Methionine aminopeptidase (METAP1), Cavia porcellus

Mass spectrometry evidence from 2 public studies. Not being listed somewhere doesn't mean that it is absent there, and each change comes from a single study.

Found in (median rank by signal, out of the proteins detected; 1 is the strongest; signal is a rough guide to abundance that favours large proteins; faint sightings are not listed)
• retina — no. 1600 of 6600 (1 study)
• choroid — no. 2200 of 6700 (1 study)
• sclera — no. 2700 of 6100 (1 study)

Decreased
• aortic constriction plus isoproterenol heart failure vs sham control, in left ventricle free wall of guinea pig hearts: 1.4× (n=4)